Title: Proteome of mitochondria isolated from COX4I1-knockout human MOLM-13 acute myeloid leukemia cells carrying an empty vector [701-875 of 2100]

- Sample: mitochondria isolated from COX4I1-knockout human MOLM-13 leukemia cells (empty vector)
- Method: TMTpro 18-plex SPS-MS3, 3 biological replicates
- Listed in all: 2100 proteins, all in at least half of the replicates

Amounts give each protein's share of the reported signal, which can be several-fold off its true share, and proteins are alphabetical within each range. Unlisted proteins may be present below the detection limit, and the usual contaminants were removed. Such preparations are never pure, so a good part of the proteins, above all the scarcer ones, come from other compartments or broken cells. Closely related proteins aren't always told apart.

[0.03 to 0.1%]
- L-aminoadipate-semialdehyde dehydrogenase-phosphopantetheinyl transferase (AASDHPPT) [Q9NRN7] [usual location: cytoplasm and cytosol]
- Long-chain-fatty-acid--CoA ligase 4 (ACSL4) [O60488] [usual location: mitochondrion and peroxisome]
- Actin-related protein 2 (ACTR2) [P61160] [usual location: cytoplasm and cytoskeleton]
- Alkyldihydroxyacetonephosphate synthase, peroxisomal (AGPS) [O00116] [usual location: peroxisome]
- Aldehyde dehydrogenase family 3 member A2 (ALDH3A2) [P51648] [usual location: microsome membrane and endoplasmic reticulum]
- Succinate-semialdehyde dehydrogenase, mitochondrial (ALDH5A1) [P51649] [usual location: mitochondrion]
- Chitobiosyldiphosphodolichol beta-mannosyltransferase (ALG1) [Q9BT22] [usual location: endoplasmic reticulum]
- Adenine phosphoribosyltransferase (APRT) [P07741] [usual location: cytoplasm]
- Rho GTPase-activating protein 15 (ARHGAP15) [Q53QZ3] [usual location: cytoplasm and membrane]
- AT-rich interactive domain-containing protein 3A (ARID3A) [Q99856] [usual location: nucleus and cytoplasm]
- Aspartyl/asparaginyl beta-hydroxylase (ASPH) [Q12797] [usual location: endoplasmic reticulum and sarcoplasmic reticulum membrane]
- ATPase inhibitor, mitochondrial (ATP5IF1) [Q9UII2] [usual location: mitochondrion]
- ATP synthase peripheral stalk subunit F6, mitochondrial (ATP5PF) [P18859] [usual location: mitochondrion]
- V-type proton ATPase 116 kDa subunit a 1 (ATP6V0A1) [Q93050] [usual location: cytoplasmic vesicle and clathrin-coated vesicle membrane]
- Azurocidin (AZU1) [P20160] [usual location: cytoplasmic granule membrane]
- BRI3-binding protein (BRI3BP) [Q8WY22] [usual location: mitochondrion]
- Complement component 1 Q subcomponent-binding protein, mitochondrial (C1QBP) [Q07021] [usual location: mitochondrion and nucleus]
- Calcyclin-binding protein (CACYBP) [Q9HB71] [usual location: nucleus and cytoplasm]
- Calumenin (CALU) [O43852] [usual location: endoplasmic reticulum and Golgi]
- F-actin-capping protein subunit alpha-1 (CAPZA1) [P52907] [usual location: cytoplasm and cytoskeleton]
- Caveolin-1 (CAV1) [Q03135] [usual location: Golgi and cell membrane]
- Carbonyl reductase [NADPH] 1 (CBR1) [P16152] [usual location: cytoplasm]
- CDK5 regulatory subunit-associated protein 3 (CDK5RAP3) [Q96JB5] [usual location: endoplasmic reticulum and cytoplasm]
- Choline/ethanolaminephosphotransferase 1 (CEPT1) [Q9Y6K0] [usual location: endoplasmic reticulum and nucleus]
- 2',3'-cyclic-nucleotide 3'-phosphodiesterase (CNP) [P09543] [usual location: membrane and melanosome]
- Coatomer subunit gamma-2 (COPG2) [Q9UBF2] [usual location: cytoplasm and cytosol]
- 2-methoxy-6-polyprenyl-1,4-benzoquinol methylase, mitochondrial (COQ5) [Q5HYK3] [usual location: mitochondrion]
- Heme A synthase COX15 (COX15) [Q7KZN9] [usual location: mitochondrion]
- Cytochrome c oxidase subunit 5B, mitochondrial (COX5B) [P10606] [usual location: mitochondrion]
- Oxygen-dependent coproporphyrinogen-III oxidase, mitochondrial (CPOX) [P36551] [usual location: mitochondrion]
- Tyrosine-protein kinase CSK (CSK) [P41240] [usual location: cytoplasm and cell membrane]
- CTP synthase 1 (CTPS1) [P17812] [usual location: cytoplasm and cytosol]
- Cytoplasmic FMR1-interacting protein 1 (CYFIP1) [Q7L576] [usual location: cytoplasm and perinuclear region]
- L-xylulose reductase (DCXR) [Q7Z4W1] [usual location: membrane]
- Probable ATP-dependent RNA helicase DDX47 (DDX47) [Q9H0S4] [usual location: nucleus and nucleolus]
- Probable ATP-dependent RNA helicase DDX6 (DDX6) [P26196] [usual location: cytoplasm and p-body]
- Dehydrogenase/reductase SDR family member 7 (DHRS7) [Q9Y394] [usual location: endoplasmic reticulum]
- 2-oxoadipate dehydrogenase complex component E1 (DHTKD1) [Q96HY7] [usual location: mitochondrion]
- ATP-dependent RNA helicase DHX15 (DHX15) [O43143] [usual location: nucleus and nucleolus]
- Diablo IAP-binding mitochondrial protein (DIABLO) [Q9NR28] [usual location: mitochondrion and cytoplasm]
- Exosome complex exonuclease RRP44 (DIS3) [Q9Y2L1] [usual location: cytoplasm and nucleus]
- H/ACA ribonucleoprotein complex subunit DKC1 (DKC1) [O60832] [usual location: nucleus and nucleolus]
- Dedicator of cytokinesis protein 2 (DOCK2) [Q92608] [usual location: endomembrane system and cytoplasm]
- Dipeptidyl peptidase 2 (DPP7) [Q9UHL4] [usual location: lysosome and cytoplasmic vesicle]
- Enhancer of mRNA-decapping protein 4 (EDC4) [Q6P2E9] [usual location: cytoplasm and p-body]
- Eukaryotic translation initiation factor 2 subunit 3 (EIF2S3) [P41091] [usual location: cytoplasm and cytosol]
- Eukaryotic translation initiation factor 4 gamma 2 (EIF4G2) [P78344]
- Eukaryotic translation initiation factor 5 (EIF5) [P55010] [usual location: cytoplasm]
- ELMO domain-containing protein 2 (ELMOD2) [Q8IZ81]
- Elongin-C (ELOC) [Q15369] [usual location: nucleus]
- Band 4.1-like protein 3 (EPB41L3) [Q9Y2J2] [usual location: cytoplasm and cytoskeleton]
- Epoxide hydrolase 1 (EPHX1) [P07099] [usual location: microsome membrane and endoplasmic reticulum]
- Erlin-2 (ERLIN2) [O94905] [usual location: endoplasmic reticulum]
- Ferrochelatase, mitochondrial (FECH) [P22830] [usual location: mitochondrion]
- Peptidyl-prolyl cis-trans isomerase FKBP4 (FKBP4) [Q02790] [usual location: cytoplasm and cytosol]
- Large ribosomal subunit protein mL64 (GADD45GIP1) [Q8TAE8] [usual location: mitochondrion and nucleus]
- N-acetylgalactosaminyltransferase 7 (GALNT7) [Q86SF2] [usual location: Golgi]
- ATPase GET3 (GET3) [O43681] [usual location: cytoplasm and endoplasmic reticulum]
- Glutaminase kidney isoform, mitochondrial (GLS) [O94925] [usual location: mitochondrion and cytoplasm]
- Golgin subfamily B member 1 (GOLGB1) [Q14789] [usual location: Golgi]
- G-rich sequence factor 1 (GRSF1) [Q12849] [usual location: mitochondrion and cytoplasm]
- 5-taurinomethyluridine-[tRNA] synthase subunit GTPB3, mitochondrial (GTPBP3) [Q969Y2] [usual location: mitochondrion and cytoplasm]
- GTP-binding protein 4 (GTPBP4) [Q9BZE4] [usual location: nucleus and nucleolus]
- Histone H3.3 (H3-3A) [P84243] [usual location: nucleus and chromosome]
- Hematopoietic lineage cell-specific protein (HCLS1) [P14317] [usual location: membrane and cytoplasm]
- HLA class I histocompatibility antigen, C alpha chain (HLA-C) [P10321] [usual location: cell membrane and endoplasmic reticulum]
- High mobility group protein B1 (HMGB1) [P09429] [usual location: nucleus and chromosome]
- Hippocalcin-like protein 1 (HPCAL1) [P37235] [usual location: membrane]
- 2-hydroxyacyl-CoA lyase 2 (ILVBL) [A1L0T0] [usual location: endoplasmic reticulum]
- Ras GTPase-activating-like protein IQGAP2 (IQGAP2) [Q13576]
- Inosine triphosphate pyrophosphatase (ITPA) [Q9BY32] [usual location: cytoplasm]
- KH domain-containing, RNA-binding, signal transduction-associated protein 1 (KHDRBS1) [Q07666] [usual location: nucleus and cytoplasm]
- Far upstream element-binding protein 2 (KHSRP) [Q92945] [usual location: nucleus and cytoplasm]
- Serine beta-lactamase-like protein LACTB, mitochondrial (LACTB) [P83111] [usual location: mitochondrion]
- LETM1 domain-containing protein 1 (LETMD1) [Q6P1Q0] [usual location: mitochondrion and nucleus]
- Lamin-B2 (LMNB2) [Q03252] [usual location: nucleus]
- Volume-regulated anion channel subunit LRRC8C (LRRC8C) [Q8TDW0] [usual location: cell membrane and endoplasmic reticulum]
- Putative RNA-binding protein Luc7-like 2 (LUC7L2) [Q9Y383] [usual location: nucleus and nucleoplasm]
- Lysophospholipase-like protein 1 (LYPLAL1) [Q5VWZ2] [usual location: cytoplasm and cytosol]
- Lysozyme C (LYZ) [P61626] [usual location: secreted]
- Cation-dependent mannose-6-phosphate receptor (M6PR) [P20645] [usual location: lysosome]
- Mannosyl-oligosaccharide 1,2-alpha-mannosidase IB (MAN1A2) [O60476] [usual location: Golgi]
- Alpha-mannosidase 2 (MAN2A1) [Q16706] [usual location: Golgi]
- Mini-chromosome maintenance complex-binding protein (MCMBP) [Q9BTE3] [usual location: nucleus]
- Malate dehydrogenase, cytoplasmic (MDH1) [P40925] [usual location: cytoplasm and cytosol]
- [F-actin]-monooxygenase MICAL1 (MICAL1) [Q8TDZ2] [usual location: cytoplasm and cytoskeleton]
- Calcium uptake protein 1, mitochondrial (MICU1) [Q9BPX6] [usual location: mitochondrion]
- Large ribosomal subunit protein uL15m (MRPL15) [Q9P015] [usual location: mitochondrion]
- Small ribosomal subunit protein mS23 (MRPS23) [Q9Y3D9] [usual location: mitochondrion]
- Metaxin-1 (MTX1) [Q13505] [usual location: membrane and mitochondrion]
- Unconventional myosin-VI (MYO6) [Q9UM54] [usual location: Golgi and nucleus]
- Gamma-soluble NSF attachment protein (NAPG) [Q99747] [usual location: membrane and Golgi]
- Condensin complex subunit 3 (NCAPG) [Q9BPX3] [usual location: nucleus and cytoplasm]
- Putative neutrophil cytosol factor 1B (NCF1B) [A6NI72] [usual location: cytoplasm]
- Nck-associated protein 1-like (NCKAP1L) [P55160] [usual location: cell membrane and cytoplasm]
- NADH dehydrogenase [ubiquinone] 1 alpha subcomplex subunit 13 (NDUFA13) [Q9P0J0] [usual location: mitochondrion and nucleus]
- NADH dehydrogenase [ubiquinone] 1 alpha subcomplex subunit 5 (NDUFA5) [Q16718] [usual location: mitochondrion]
- NADH dehydrogenase [ubiquinone] 1 alpha subcomplex subunit 7 (NDUFA7) [O95182] [usual location: mitochondrion]
- NADH dehydrogenase [ubiquinone] 1 alpha subcomplex assembly factor 3 (NDUFAF3) [Q9BU61] [usual location: nucleus and mitochondrion]
- NADH dehydrogenase [ubiquinone] 1 beta subcomplex subunit 10 (NDUFB10) [O96000] [usual location: mitochondrion]
- NADH dehydrogenase [ubiquinone] iron-sulfur protein 4, mitochondrial (NDUFS4) [O43181] [usual location: mitochondrion]
- NADH dehydrogenase [ubiquinone] iron-sulfur protein 6, mitochondrial (NDUFS6) [O75380] [usual location: mitochondrion]
- NADH dehydrogenase [ubiquinone] iron-sulfur protein 7, mitochondrial (NDUFS7) [O75251] [usual location: mitochondrion]
- NADH dehydrogenase [ubiquinone] flavoprotein 2, mitochondrial (NDUFV2) [P19404] [usual location: mitochondrion]
- Nucleoside diphosphate kinase A (NME1) [P15531] [usual location: cytoplasm and nucleus]
- Neuroplastin (NPTN) [Q9Y639] [usual location: cell membrane and postsynaptic density]
- Acyl-coenzyme A diphosphatase NUDT19 (NUDT19) [A8MXV4] [usual location: peroxisome]
- Nuclear pore complex protein Nup107 (NUP107) [P57740] [usual location: nucleus and nuclear pore complex]
- OCIA domain-containing protein 1 (OCIAD1) [Q9NX40] [usual location: endosome]
- Pericentriolar material 1 protein (PCM1) [Q15154] [usual location: cytoplasm and cytoskeleton]
- Prenylcysteine oxidase 1 (PCYOX1) [Q9UHG3] [usual location: lysosome]
- Protein RRP5 homolog (PDCD11) [Q14690] [usual location: nucleus and nucleolus]
- Protein disulfide-isomerase A4 (PDIA4) [P13667] [usual location: endoplasmic reticulum and melanosome]
- Proteasome subunit alpha type-1 (PSMA1) [P25786] [usual location: cytoplasm and nucleus]
- 26S proteasome regulatory subunit 10B (PSMC6) [P62333] [usual location: cytoplasm and nucleus]
- 26S proteasome non-ATPase regulatory subunit 12 (PSMD12) [O00232]
- Polypyrimidine tract-binding protein 1 (PTBP1) [P26599] [usual location: nucleus]
- Poly(U)-binding-splicing factor PUF60 (PUF60) [Q9UHX1] [usual location: nucleus]
- Pyrroline-5-carboxylate reductase 2 (PYCR2) [Q96C36] [usual location: cytoplasm and mitochondrion]
- Glutamine--tRNA ligase (QARS1) [P47897] [usual location: cytoplasm and cytosol]
- Ras-related protein Rab-27A (RAB27A) [P51159] [usual location: membrane and melanosome]
- E3 SUMO-protein ligase RanBP2 (RANBP2) [P49792] [usual location: nucleus and nuclear pore complex]
- Ras-related protein Rap-1b (RAP1B) [P61224] [usual location: cell membrane and cytoplasm]
- Rap1 GTPase-GDP dissociation stimulator 1 (RAP1GDS1) [P52306] [usual location: cytoplasm and cytosol]
- RNA-binding protein 4B (RBM4B) [Q9BQ04] [usual location: nucleus and nucleolus]
- RNA-binding motif protein, X chromosome (RBMX) [P38159] [usual location: nucleus]
- Large ribosomal subunit protein eL13 (RPL13) [P26373] [usual location: cytoplasm]
- Large ribosomal subunit protein eL15 (RPL15) [P61313] [usual location: cytoplasm]
- Large ribosomal subunit protein eL27 (RPL27) [P61353] [usual location: cytoplasm and cytosol]
- Large ribosomal subunit protein eL29 (RPL29) [P47914] [usual location: cytoplasm]
- Large ribosomal subunit protein uL29 (RPL35) [P42766] [usual location: cytoplasm]
- Large ribosomal subunit protein eL33 (RPL35A) [P18077] [usual location: cytoplasm]
- Large ribosomal subunit protein eL42 (RPL36A) [P83881] [usual location: cytoplasm]
- Large ribosomal subunit protein eL38 (RPL38) [P63173] [usual location: cytoplasm]
- Small ribosomal subunit protein eS6 (RPS6) [P62753] [usual location: cytoplasm and nucleus]
- Small ribosomal subunit protein eS7 (RPS7) [P62081] [usual location: cytoplasm and cytoskeleton]
- RNA-splicing ligase RtcB homolog (RTCB) [Q9Y3I0] [usual location: nucleus and cytoplasm]
- Reticulon-3 (RTN3) [O95197] [usual location: endoplasmic reticulum and Golgi]
- Secretory carrier-associated membrane protein 3 (SCAMP3) [O14828] [usual location: membrane]
- Scavenger receptor class B member 1 (SCARB1) [Q8WTV0] [usual location: cell membrane and membrane]
- Succinate dehydrogenase cytochrome b560 subunit, mitochondrial (SDHC) [Q99643] [usual location: mitochondrion]
- SERPINE1 mRNA-binding protein 1 (SERBP1) [Q8NC51] [usual location: cytoplasm and nucleus]
- Splicing factor 3B subunit 2 (SF3B2) [Q13435] [usual location: nucleus]
- Monocarboxylate transporter 1 (SLC16A1) [P53985] [usual location: cell membrane and basolateral cell membrane]
- Mothers against decapentaplegic homolog 4 (SMAD4) [Q13485] [usual location: cytoplasm and nucleus]
- SWI/SNF complex subunit SMARCC1 (SMARCC1) [Q92922] [usual location: nucleus and cytoplasm]
- Structural maintenance of chromosomes protein 3 (SMC3) [Q9UQE7] [usual location: nucleus and chromosome]
- WD40 repeat-containing protein SMU1 (SMU1) [Q2TAY7] [usual location: cytoplasm and nucleus]
- Spermidine synthase (SRM) [P19623]
- Serine/arginine-rich splicing factor 6 (SRSF6) [Q13247] [usual location: nucleus]
- Serine/threonine-protein kinase 10 (STK10) [O94804] [usual location: cell membrane]
- Stomatin (STOM) [P27105] [usual location: cell membrane and cytoplasm]
- Stomatin-like protein 2, mitochondrial (STOML2) [Q9UJZ1] [usual location: cell membrane and mitochondrion]
- Activated RNA polymerase II transcriptional coactivator p15 (SUB1) [P53999] [usual location: nucleus]
- Tyrosine-protein kinase SYK (SYK) [P43405] [usual location: cell membrane and cytoplasm]
- Serine/threonine-protein kinase TAO3 (TAOK3) [Q9H2K8] [usual location: cytoplasm and cell membrane]
- Transcription elongation factor, mitochondrial (TEFM) [Q96QE5] [usual location: mitochondrion]
- Mitochondrial import inner membrane translocase subunit Tim10 (TIMM10) [P62072] [usual location: mitochondrion]
- Calcium load-activated calcium channel (TMCO1) [Q9UM00] [usual location: endoplasmic reticulum and Golgi]
- Mitochondrial import receptor subunit TOM22 homolog (TOMM22) [Q9NS69] [usual location: mitochondrion]
- Tropomyosin alpha-4 chain (TPM4) [P67936] [usual location: cytoplasm and cytoskeleton]
- Translationally-controlled tumor protein (TPT1) [P13693] [usual location: cytoplasm]
- Transformer-2 protein homolog beta (TRA2B) [P62995] [usual location: nucleus]
- E3 ubiquitin/ISG15 ligase TRIM25 (TRIM25) [Q14258] [usual location: cytoplasm and stress granule]
- tRNA (guanine(26)-N(2))-dimethyltransferase (TRMT1) [Q9NXH9] [usual location: mitochondrion and nucleus]
- Tubulin--tyrosine ligase-like protein 12 (TTLL12) [Q14166] [usual location: cytoplasm and midbody]
- Tubulin alpha-4A chain (TUBA4A) [P68366] [usual location: cytoplasm and cytoskeleton]
- Tubulin beta-6 chain (TUBB6) [Q9BUF5] [usual location: cytoplasm and cytoskeleton]
- Ubiquinol-cytochrome c reductase complex assembly factor 1 (UQCC1) [Q9NVA1] [usual location: mitochondrion and cytoplasmic vesicle]
- General vesicular transport factor p115 (USO1) [O60763] [usual location: cytoplasm and cytosol]
- Vacuolar protein sorting-associated protein 29 (VPS29) [Q9UBQ0] [usual location: cytoplasm and membrane]
- Vacuolar protein sorting-associated protein 4B (VPS4B) [O75351] [usual location: late endosome membrane]
- WASH complex subunit 4 (WASHC4) [Q2M389] [usual location: early endosome]
- ATP-dependent zinc metalloprotease YME1L1 (YME1L1) [Q96TA2] [usual location: mitochondrion]
- Zinc finger CCCH-type antiviral protein 1 (ZC3HAV1) [Q7Z2W4] [usual location: cytoplasm and nucleus]